## MIRO1 – Mitochondrial Rho GTPase 1 in Arabidopsis thaliana

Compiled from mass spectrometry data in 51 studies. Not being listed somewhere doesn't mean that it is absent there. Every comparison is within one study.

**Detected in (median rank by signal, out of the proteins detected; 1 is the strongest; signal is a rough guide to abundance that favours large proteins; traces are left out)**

  mature pollen — no. 290 of 3700 (1 study)
  cell suspension culture — no. 460 of 4800 (1 study)
  root — no. 710 of 5700 (6 studies, 520 to 1500)
  leaf epidermis (Arabidopsis thaliana with Fusarium graminearum) — no. 600 of 3600 (1 study)
  cultured cells — no. 770 of 3500 (3 studies, 570 to 780)
  seed — no. 1200 of 7800 (1 study)
  leaf epidermis — no. 850 of 3700 (1 study)
  shoot — no. 1100 of 4400 (5 studies, 860 to 2200)
  embryo — no. 920 of 1900 (1 study)
  seedling — no. 1400 of 4300 (15 studies, middle half 1200 to 1800)
  leaf — no. 1300 of 3200 (6 studies, 950 to 1900)
  whole plant — no. 1700 of 4600 (5 studies, 850 to 4600)
  rosette — no. 2000 of 4600 (2 studies, 1600 to 2400)
  dry seed — no. 1700 of 2800 (1 study)

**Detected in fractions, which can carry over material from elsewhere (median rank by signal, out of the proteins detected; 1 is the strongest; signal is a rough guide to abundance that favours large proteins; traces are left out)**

  root, plasma membrane — no. 130 of 4800 (1 study)
  seed, polysomes — no. 550 of 5300 (1 study)
  inflorescence, nuclei-enriched extract — no. 620 of 3200 (1 study)
  leaf, membranes — no. 440 of 1500 (1 study)
  chloroplasts — no. 870 of 3700 (1 study)
  seed, monosomes — no. 1400 of 6300 (1 study)

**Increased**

  seeds of Arabidopsis thaliana accession Cvi-0; imbibed (48 h) vs after-ripened seeds, monosomal fraction: 2.3x (n=3)

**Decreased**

  Arabidopsis thaliana Col-0 plants; carbon starvation vs control with carbon: 1.6x (n=4)
  Arabidopsis thaliana Col-0 plants; nitrogen starvation vs control with nitrogen: 2.1x (n=4)
  Arabidopsis thaliana plants; nitrogen starvation vs control with nitrogen, in atg7 knockout: 2.7x (n=4)
  Arabidopsis thaliana plants; carbon starvation vs control with carbon, in atg8 nine-gene mutant: 1.6x (n=4)
  Arabidopsis thaliana plants; nitrogen starvation vs control with nitrogen, in atg8 nine-gene mutant: 2.6x (n=4)

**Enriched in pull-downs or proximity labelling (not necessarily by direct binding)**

  mitochondria from flower buds of Arabidopsis thaliana expressing the IMTACT construct; IMTACT affinity-purified vs crude mitochondrial fraction, flower buds: 2.2x (n=4)
  streptavidin pull-downs of mitochondria from Arabidopsis thaliana root cell cultures; MTF BirA mitochondrial pull-down vs wild-type control pull-down: 2.3x (n=3)
  mRACE affinity purifications from Arabidopsis thaliana root cultures; mRACE pull-down of MTF-labelled mitochondria vs wild-type negative control, root cultures: 2.3x (n=3)
  anti-GFP pull-downs from three-week-old Arabidopsis thaliana plants; SWP73B-YFP pull-down vs YFP-only control: 3.9x (n=6)

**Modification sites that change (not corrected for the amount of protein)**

  K86 ubiquitination (K-ε-GG) (Q8RXF8): 10-day-old Arabidopsis thaliana seedlings; dexamethasone (10 µM, 6 h, VND7 induction) vs mock, in VND7-VP16-GR line: 2.2x lower (n=4)